## EEF2 Elongation factor 2 in Bos taurus [Q3SYU2]

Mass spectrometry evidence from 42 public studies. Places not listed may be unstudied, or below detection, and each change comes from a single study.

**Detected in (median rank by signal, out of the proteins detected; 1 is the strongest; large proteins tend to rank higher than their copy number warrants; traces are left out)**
  MDBK cells (Bos taurus with Caprine alphaherpesvirus 1); rank 22 of 3100 (1 study)
  MDBK cells; rank 24 of 3100 (1 study)
  endometrial epithelial cells; rank 23 of 1700 (1 study)
  rumen epithelium; rank 34 of 3000 (1 study)
  peripheral blood lymphocytes; rank 33 of 1900 (1 study)
  corpus luteum; rank 42 of 1700 (1 study)
  granulosa cells; rank 66 of 4100 (1 study)
  anterior pituitary; rank 66 of 3800 (1 study)
  blastocyst; rank 58 of 2200 (2 studies, 44 to 71)
  myoblasts; rank 88 of 4800 (1 study)
  testis; rank 89 of 4400 (1 study)
  kidney; rank 98 of 5200 (1 study)
  cumulus cells; rank 72 of 2100 (1 study)
  arcuate nucleus; rank 110 of 4300 (1 study)
  submandibular gland; rank 93 of 3100 (1 study)
  oocytes; rank 95 of 700 (2 studies, 84 to 110)
  cerebral cortex; rank 130 of 1200 (1 study)
  skeletal muscle; rank 100 of 580 (2 studies, 90 to 120)
  milk somatic cells; rank 170 of 1500 (1 study)
  longissimus thoracis muscle; rank 110 of 600 (1 study)
  soft palate epithelial cells (Bos taurus with Foot-and-mouth disease virus); rank 230 of 2400 (1 study)
  embryo; rank 330 of 1700 (1 study)
  vitreous humor; rank 350 of 1200 (1 study)
  blood serum; rank 210 of 400 (1 study)
  milk; rank 240 of 410 (1 study)
  milk (Bos mutus with Bos taurus); rank 260 of 410 (1 study)
  sour cream (microbial community with Bos taurus); rank 270 of 400 (1 study)
  liver; rank 370 of 720 (1 study)
  rumen wall; rank 340 of 560 (1 study)
  8-12 cell embryo; rank 600 of 1600 (1 study)
  4-6 cell embryo; rank 910 of 1600 (1 study)
  sperm; rank 1000 of 2000 (2 studies, 890 to 1200)

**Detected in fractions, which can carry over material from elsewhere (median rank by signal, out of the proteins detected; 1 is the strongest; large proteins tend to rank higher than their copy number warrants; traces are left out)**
  BL20 cells, extracellular vesicles (Bos taurus with Theileria annulata); rank 13 of 810 (1 study)
  lens cortex, insoluble fraction; rank 50 of 1200 (1 study)
  uterine fluid, extracellular vesicles; rank 95 of 1600 (2 studies, 87 to 100)
  vitreous humor, extracellular vesicles; rank 86 of 970 (1 study)
  lens cortex, soluble fraction; rank 77 of 710 (1 study)
  oviduct, decellularized extracellular matrix; rank 150 of 2500 (1 study)
  ovarian medulla, decellularized extracellular matrix; rank 180 of 2200 (1 study)
  ovarian cortex, decellularized extracellular matrix; rank 170 of 1900 (1 study)
  endometrium, decellularized extracellular matrix; rank 170 of 1900 (1 study)
  articular cartilage, culture medium; rank 92 of 470 (1 study)
  fetal bovine serum, small extracellular vesicles; rank 160 of 800 (1 study)
  bone, guanidine HCl extract; rank 150 of 620 (1 study)
  liver, membranes; rank 240 of 1000 (1 study)
  heart, mitochondria; rank 630 of 3500 (1 study)
  rod outer segments, membranes; rank 780 of 2900 (1 study)

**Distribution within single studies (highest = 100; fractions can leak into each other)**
  blastocyst 100, 8-12 cell embryo 16, 4-6 cell embryo 9

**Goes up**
  blastocyst vs 8-12 cell stage — pools of 4 in vivo-developed embryos from Holstein donor cows — 3.8× (n=4)
  heat inactivation after EV depletion vs no heat inactivation — small extracellular vesicles isolated by ultracentrifugation from foetal bovine serum — 2× (n=3)

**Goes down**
  estrous cycle day 8-12 vs day 5-7 — corpus luteum of German Fleckvieh dairy cows — 2.2× (n=8)
  conventional differentiation medium vs undifferentiated myoblasts in myoblast medium — primary bovine myoblast lines derived from skeletal muscle and expanded in culture — 2.3× (n=2)